**Two-component system sensor histidine kinase/response regulator, hybrid (One component system) (BT_1734), Bacteroides thetaiotaomicron**

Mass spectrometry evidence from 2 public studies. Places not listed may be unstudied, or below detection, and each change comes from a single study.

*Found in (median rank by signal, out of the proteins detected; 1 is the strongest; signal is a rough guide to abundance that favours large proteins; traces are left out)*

- cultured cells | rank 1200 of 2200 (1 study)

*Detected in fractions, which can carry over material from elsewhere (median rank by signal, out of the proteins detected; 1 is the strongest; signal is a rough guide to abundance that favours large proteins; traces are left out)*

- cultured cells, membranes | rank 730 of 3200 (1 study)

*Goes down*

- BT1221 (G6PDH) deletion vs wild type — whole cells of Bacteroides thetaiotaomicron VPI-5482 — 1.6× (n=6)